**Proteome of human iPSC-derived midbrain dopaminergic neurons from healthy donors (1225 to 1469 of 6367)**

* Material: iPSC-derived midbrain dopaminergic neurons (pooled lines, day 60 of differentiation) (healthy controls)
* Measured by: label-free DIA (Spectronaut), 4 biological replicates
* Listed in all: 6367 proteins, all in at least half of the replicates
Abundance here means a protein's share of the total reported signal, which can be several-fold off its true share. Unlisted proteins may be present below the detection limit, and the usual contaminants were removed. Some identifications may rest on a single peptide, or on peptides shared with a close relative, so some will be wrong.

| gene | name | amount (%) |
| --- | --- | --- |
| ARL6IP1 | ADP-ribosylation factor-like protein 6-interacting protein 1 | 0.015 |
| SH3GLB1 | Endophilin-B1 | 0.015 |
| GSTK1 | Glutathione S-transferase kappa 1 | 0.015 |
| GPM6B | Neuronal membrane glycoprotein M6-b | 0.015 |
| SEPTIN5 | Septin-5 | 0.015 |
| CARM1 | Histone-arginine methyltransferase CARM1 | 0.015 |
| PPP3CB | Serine/threonine-protein phosphatase 2B catalytic subunit beta isoform | 0.015 |
| EIF2S3 | Eukaryotic translation initiation factor 2 subunit 3 | 0.015 |
| ATAT1 | Alpha-tubulin N-acetyltransferase 1 | 0.015 |
| COPS6 | COP9 signalosome complex subunit 6 | 0.015 |
| ERLIN2 | Erlin-2 | 0.015 |
| SCG5 | Neuroendocrine protein 7B2 | 0.015 |
| HDAC6 | Protein deacetylase HDAC6 | 0.015 |
| JUP | Junction plakoglobin | 0.015 |
| SMC1A | Structural maintenance of chromosomes protein 1A | 0.015 |
| ISYNA1 | Inositol-3-phosphate synthase 1 | 0.015 |
| SELENOI | Ethanolaminephosphotransferase 1 | 0.015 |
| TIMP2 | Metalloproteinase inhibitor 2 | 0.015 |
| AFG3L2 | Mitochondrial inner membrane m-AAA protease component AFG3L2 | 0.015 |
| RABGEF1 | Rab5 GDP/GTP exchange factor | 0.015 |
| SNCB | Beta-synuclein | 0.015 |
| OXSR1 | Serine/threonine-protein kinase OSR1 | 0.015 |
| DDX5 | Probable ATP-dependent RNA helicase DDX5 | 0.015 |
| TXNL1 | Thioredoxin-like protein 1 | 0.015 |
| ITGB6 | Integrin beta-6 | 0.015 |
| KTN1 | Kinectin | 0.015 |
| RPE | Ribulose-phosphate 3-epimerase | 0.015 |
| TPP2 | Tripeptidyl-peptidase 2 | 0.015 |
| VPS26B | Vacuolar protein sorting-associated protein 26B | 0.015 |
| SEMA4B | Semaphorin-4B | 0.015 |
| RPS6 | Small ribosomal subunit protein eS6 | 0.015 |
| DDX3X | ATP-dependent RNA helicase DDX3X | 0.015 |
| EIF3M | Eukaryotic translation initiation factor 3 subunit M | 0.015 |
| GRN | Progranulin | 0.015 |
| LGALSL | Galectin-related protein | 0.015 |
| WDR5 | WD repeat-containing protein 5 | 0.015 |
| SRPRB | Signal recognition particle receptor subunit beta | 0.015 |
| CTNND1 | Catenin delta-1 | 0.015 |
| SPPL2A | Signal peptide peptidase-like 2A | 0.015 |
| GOLT1B | Vesicle transport protein GOT1B | 0.015 |
| ACAA2 | 3-ketoacyl-CoA thiolase, mitochondrial | 0.015 |
| HSBP1 | Heat shock factor-binding protein 1 | 0.015 |
| PSMD6 | 26S proteasome non-ATPase regulatory subunit 6 | 0.015 |
| UQCRB | Cytochrome b-c1 complex subunit 7 | 0.015 |
| MYEF2 | Myelin expression factor 2 | 0.015 |
| MICOS10 | MICOS complex subunit MIC10 | 0.015 |
| CDH2 | Cadherin-2 | 0.015 |
| G6PD | Glucose-6-phosphate 1-dehydrogenase | 0.015 |
| GSK3B | Glycogen synthase kinase-3 beta | 0.015 |
| EIF4G2 | Eukaryotic translation initiation factor 4 gamma 2 | 0.015 |
| CRYM | Ketimine reductase mu-crystallin | 0.015 |
| TPPP | Tubulin polymerization-promoting protein | 0.015 |
| ACTR10 | Actin-related protein 10 | 0.015 |
| PAM | Peptidyl-glycine alpha-amidating monooxygenase | 0.015 |
| ATP9A | Probable phospholipid-transporting ATPase IIA | 0.015 |
| NUDT21 | Cleavage and polyadenylation specificity factor subunit 5 | 0.014 |
| RPL13A | Large ribosomal subunit protein uL13 | 0.014 |
| MAT2A | S-adenosylmethionine synthase isoform type-2 | 0.014 |
| SLC2A3 | Solute carrier family 2, facilitated glucose transporter member 3 | 0.014 |
| COX6C | Cytochrome c oxidase subunit 6C | 0.014 |
| EIF4G1 | Eukaryotic translation initiation factor 4 gamma 1 | 0.014 |
| TM9SF3 | Transmembrane 9 superfamily member 3 | 0.014 |
| ZC2HC1A | Zinc finger C2HC domain-containing protein 1A | 0.014 |
| GMPS | GMP synthase [glutamine-hydrolyzing] | 0.014 |
| ETHE1 | Persulfide dioxygenase ETHE1, mitochondrial | 0.014 |
| IMPDH2 | Inosine-5'-monophosphate dehydrogenase 2 | 0.014 |
| TPPP3 | Tubulin polymerization-promoting protein family member 3 | 0.014 |
| TMEM100 | Transmembrane protein 100 | 0.014 |
| ARSA | Arylsulfatase A | 0.014 |
| SLC25A13 | Electrogenic aspartate/glutamate antiporter SLC25A13, mitochondrial | 0.014 |
| JAGN1 | Protein jagunal homolog 1 | 0.014 |
| PSMD9 | 26S proteasome non-ATPase regulatory subunit 9 | 0.014 |
| CYP51A1 | Lanosterol 14-alpha demethylase | 0.014 |
| SNRNP70 | U1 small nuclear ribonucleoprotein 70 kDa | 0.014 |
| NDRG2 | Protein NDRG2 | 0.014 |
| BUB3 | Mitotic checkpoint protein BUB3 | 0.014 |
| ANP32E | Acidic leucine-rich nuclear phosphoprotein 32 family member E | 0.014 |
| LIMA1 | LIM domain and actin-binding protein 1 | 0.014 |
| DRG2 | Developmentally-regulated GTP-binding protein 2 | 0.014 |
| HSPA12A | Heat shock 70 kDa protein 12A | 0.014 |
| CLSTN3 | Calsyntenin-3 | 0.014 |
| C12orf57 | Protein C10 | 0.014 |
| GM2A | Ganglioside GM2 activator | 0.014 |
| FAM177A1 | Protein FAM177A1 | 0.014 |
| OCIAD1 | OCIA domain-containing protein 1 | 0.014 |
| LARP1 | La-related protein 1 | 0.014 |
| EPS15L1 | Epidermal growth factor receptor substrate 15-like 1 | 0.014 |
| GFUS | GDP-L-fucose synthase | 0.014 |
| FAM98B | Protein FAM98B | 0.014 |
| CSDE1 | Cold shock domain-containing protein E1 | 0.014 |
| LNPK | Endoplasmic reticulum junction formation protein lunapark | 0.014 |
| NASP | Nuclear autoantigenic sperm protein | 0.014 |
| PPP2CA | Serine/threonine-protein phosphatase 2A catalytic subunit alpha isoform | 0.014 |
| EIF3L | Eukaryotic translation initiation factor 3 subunit L | 0.014 |
| CKAP5 | Cytoskeleton-associated protein 5 | 0.014 |
| ATP6AP1 | V-type proton ATPase subunit S1 | 0.014 |
| TSN | Translin | 0.014 |
| TRIM2 | Tripartite motif-containing protein 2 | 0.014 |
| LAMTOR1 | Ragulator complex protein LAMTOR1 | 0.014 |
| PREP | Prolyl endopeptidase | 0.014 |
| ACSL4 | Long-chain-fatty-acid--CoA ligase 4 | 0.014 |
| MBOAT7 | Membrane-bound acylglycerophosphatidylinositol O-acyltransferase MBOAT7 | 0.014 |
| CNPY3 | Protein canopy homolog 3 | 0.014 |
| SLIRP | SRA stem-loop-interacting RNA-binding protein, mitochondrial | 0.014 |
| IGFBP4 | Insulin-like growth factor-binding protein 4 | 0.014 |
| EPM2AIP1 | EPM2A-interacting protein 1 | 0.014 |
| SRP54 | Signal recognition particle subunit SRP54 | 0.014 |
| CARHSP1 | Calcium-regulated heat-stable protein 1 | 0.014 |
| DLGAP4 | Disks large-associated protein 4 | 0.014 |
| NACC1 | Nucleus accumbens-associated protein 1 | 0.014 |
| ASNS | Asparagine synthetase [glutamine-hydrolyzing] | 0.014 |
| GORASP2 | Golgi reassembly-stacking protein 2 | 0.014 |
| PPT1 | Palmitoyl-protein thioesterase 1 | 0.014 |
| SMS | Spermine synthase | 0.013 |
| UBE2I | SUMO-conjugating enzyme UBC9 | 0.013 |
| UBE2V2 | Ubiquitin-conjugating enzyme E2 variant 2 | 0.013 |
| ATL3 | Atlastin-3 | 0.013 |
| API5 | Apoptosis inhibitor 5 | 0.013 |
| PITPNB | Phosphatidylinositol transfer protein beta isoform | 0.013 |
| CPXM1 | Probable carboxypeptidase X1 | 0.013 |
| NUDT5 | ADP-sugar pyrophosphatase | 0.013 |
| TP53BP1 | TP53-binding protein 1 | 0.013 |
| NSDHL | Sterol-4-alpha-carboxylate 3-dehydrogenase, decarboxylating | 0.013 |
| RALGAPB | Ral GTPase-activating protein subunit beta | 0.013 |
| NDUFV2 | NADH dehydrogenase [ubiquinone] flavoprotein 2, mitochondrial | 0.013 |
| RPL36 | Large ribosomal subunit protein eL36 | 0.013 |
| CBX3 | Chromobox protein homolog 3 | 0.013 |
| COPS8 | COP9 signalosome complex subunit 8 | 0.013 |
| FKBP7 | Peptidyl-prolyl cis-trans isomerase FKBP7 | 0.013 |
| LRPAP1 | Alpha-2-macroglobulin receptor-associated protein | 0.013 |
| DKK3 | Dickkopf-related protein 3 | 0.013 |
| LONP1 | Lon protease homolog, mitochondrial | 0.013 |
| GMDS | GDP-mannose 4,6 dehydratase | 0.013 |
| ERC1 | ELKS/Rab6-interacting/CAST family member 1 | 0.013 |
| CSRP2 | Cysteine and glycine-rich protein 2 | 0.013 |
| CHMP4B | Charged multivesicular body protein 4b | 0.013 |
| LAMB1 | Laminin subunit beta-1 | 0.013 |
| DYNC1I1 | Cytoplasmic dynein 1 intermediate chain 1 | 0.013 |
| GRIPAP1 | GRIP1-associated protein 1 | 0.013 |
| PDXP | Chronophin | 0.013 |
| CAD | Multifunctional protein CAD | 0.013 |
| ACSL1 | Long-chain-fatty-acid--CoA ligase 1 | 0.013 |
| RAB5B | Ras-related protein Rab-5B | 0.013 |
| CTNNA1 | Catenin alpha-1 | 0.013 |
| RANGAP1 | Ran GTPase-activating protein 1 | 0.013 |
| FN1 | Fibronectin | 0.013 |
| ENDOD1 | Endonuclease domain-containing 1 protein | 0.013 |
| KHDRBS3 | KH domain-containing, RNA-binding, signal transduction-associated protein 3 | 0.013 |
| IARS2 | Isoleucine--tRNA ligase, mitochondrial | 0.013 |
| NIBAN2 | Protein Niban 2 | 0.013 |
| PTGIS | Prostacyclin synthase | 0.013 |
| SDC3 | Syndecan-3 | 0.013 |
| NDUFA8 | NADH dehydrogenase [ubiquinone] 1 alpha subcomplex subunit 8 | 0.013 |
| EDF1 | Endothelial differentiation-related factor 1 | 0.013 |
| RNPEP | Aminopeptidase B | 0.013 |
| GART | Trifunctional purine biosynthetic protein adenosine-3 | 0.013 |
| IGF2BP1 | Insulin-like growth factor 2 mRNA-binding protein 1 | 0.013 |
| TPP1 | Tripeptidyl-peptidase 1 | 0.013 |
| SH3GLB2 | Endophilin-B2 | 0.013 |
| BRK1 | Protein BRICK1 | 0.013 |
| FXYD7 | FXYD domain-containing ion transport regulator 7 | 0.013 |
| SELENBP1 | Methanethiol oxidase | 0.013 |
| ACSL3 | Fatty acid CoA ligase Acsl3 | 0.013 |
| PRMT5 | Protein arginine N-methyltransferase 5 | 0.013 |
| SH3BP2 | SH3 domain-binding protein 2 | 0.013 |
| SSBP1 | Single-stranded DNA-binding protein, mitochondrial | 0.013 |
| TMOD3 | Tropomodulin-3 | 0.013 |
| FN3K | Fructosamine-3-kinase | 0.013 |
| SLC44A2 | Choline transporter-like protein 2 | 0.013 |
| TFAM | Transcription factor A, mitochondrial | 0.013 |
| THBS1 | Thrombospondin-1 | 0.013 |
| STAT1 | Signal transducer and activator of transcription 1-alpha/beta | 0.013 |
| MGST3 | Glutathione S-transferase 3, mitochondrial | 0.013 |
| HNRNPH3 | Heterogeneous nuclear ribonucleoprotein H3 | 0.013 |
| SEC61G | Protein transport protein Sec61 subunit gamma | 0.013 |
| PEG10 | Retrotransposon-derived protein PEG10 | 0.013 |
| TMEM258 | Dolichyl-diphosphooligosaccharide--protein glycosyltransferase subunit TMEM258 | 0.013 |
| PSMD5 | 26S proteasome non-ATPase regulatory subunit 5 | 0.013 |
| EPB41 | Protein 4.1 | 0.013 |
| EIF3E | Eukaryotic translation initiation factor 3 subunit E | 0.013 |
| PGM2 | Phosphopentomutase | 0.013 |
| SCFD1 | Sec1 family domain-containing protein 1 | 0.013 |
| RPS29 | Small ribosomal subunit protein uS14 | 0.013 |
| SERBP1 | SERPINE1 mRNA-binding protein 1 | 0.013 |
| RBBP4 | Histone-binding protein RBBP4 | 0.013 |
| RER1 | Protein RER1 | 0.013 |
| RDX | Radixin | 0.013 |
| TIMM9 | Mitochondrial import inner membrane translocase subunit Tim9 | 0.013 |
| TONSL | Tonsoku-like protein | 0.013 |
| RNASET2 | Ribonuclease T2 | 0.013 |
| PSMF1 | Proteasome inhibitor PI31 subunit | 0.013 |
| ATP5MJ | ATP synthase F(0) complex subunit j, mitochondrial | 0.013 |
| DHX30 | ATP-dependent RNA helicase DHX30 | 0.013 |
| STC1 | Stanniocalcin-1 | 0.013 |
| RBM25 | RNA-binding protein 25 | 0.013 |
| SCAMP3 | Secretory carrier-associated membrane protein 3 | 0.013 |
| PALLD | Palladin | 0.013 |
| RAB23 | Ras-related protein Rab-23 | 0.013 |
| DNAJC6 | Auxilin | 0.013 |
| EEA1 | Early endosome antigen 1 | 0.013 |
| RALY | RNA-binding protein Raly | 0.012 |
| COPS5 | COP9 signalosome complex subunit 5 | 0.012 |
| UBE2Z | Ubiquitin-conjugating enzyme E2 Z | 0.012 |
| LRRK1 | Leucine-rich repeat serine/threonine-protein kinase 1 | 0.012 |
| PABPC4 | Polyadenylate-binding protein 4 | 0.012 |
| CHURC1 | Protein Churchill | 0.012 |
| EIF3F | Eukaryotic translation initiation factor 3 subunit F | 0.012 |
| NQO2 | Ribosyldihydronicotinamide dehydrogenase [quinone] | 0.012 |
| TRMT112 | Multifunctional methyltransferase subunit TRM112-like protein | 0.012 |
| TIPRL | TIP41-like protein | 0.012 |
| LAMTOR4 | Ragulator complex protein LAMTOR4 | 0.012 |
| DCTN5 | Dynactin subunit 5 | 0.012 |
| AP1G1 | AP-1 complex subunit gamma-1 | 0.012 |
| NPTN | Neuroplastin | 0.012 |
| QPRT | Nicotinate-nucleotide pyrophosphorylase [carboxylating] | 0.012 |
| ALDH1B1 | Aldehyde dehydrogenase X, mitochondrial | 0.012 |
| HMOX2 | Heme oxygenase 2 | 0.012 |
| GRHPR | Glyoxylate reductase/hydroxypyruvate reductase | 0.012 |
| CAMKV | CaM kinase-like vesicle-associated protein | 0.012 |
| GBA1 | Lysosomal acid glucosylceramidase | 0.012 |
| MAN2B2 | Epididymis-specific alpha-mannosidase | 0.012 |
| KRAS | GTPase KRas | 0.012 |
| MSI2 | RNA-binding protein Musashi homolog 2 | 0.012 |
| LZIC | Protein LZIC | 0.012 |
| BCLAF1 | Bcl-2-associated transcription factor 1 | 0.012 |
| P3H4 | Endoplasmic reticulum protein SC65 | 0.012 |
| ATP6V1B1 | V-type proton ATPase subunit B, kidney isoform | 0.012 |
| SNX12 | Sorting nexin-12 | 0.012 |
| DHX15 | ATP-dependent RNA helicase DHX15 | 0.012 |
| SNRPB/SNRPN | Small nuclear ribonucleoprotein-associated proteins B and B' | 0.012 |
| VWA5A | von Willebrand factor A domain-containing protein 5A | 0.012 |
| IST1 | IST1 homolog | 0.012 |
| G3BP1 | Ras GTPase-activating protein-binding protein 1 | 0.012 |
| FAM3C | Protein FAM3C | 0.012 |
| FUNDC2 | FUN14 domain-containing protein 2 | 0.012 |
| TIMM50 | Mitochondrial import inner membrane translocase subunit TIM50 | 0.012 |
| MPST | 3-mercaptopyruvate sulfurtransferase | 0.012 |
| ARMCX3 | Armadillo repeat-containing X-linked protein 3 | 0.012 |
| ATP6V1D | V-type proton ATPase subunit D | 0.012 |
| PTN | Pleiotrophin | 0.012 |
| EIF3G | Eukaryotic translation initiation factor 3 subunit G | 0.012 |
| JPT2 | Jupiter microtubule associated homolog 2 | 0.012 |
| SF3A3 | Splicing factor 3A subunit 3 | 0.012 |
| TOLLIP | Toll-interacting protein | 0.012 |
| TMEM106B | Transmembrane protein 106B | 0.012 |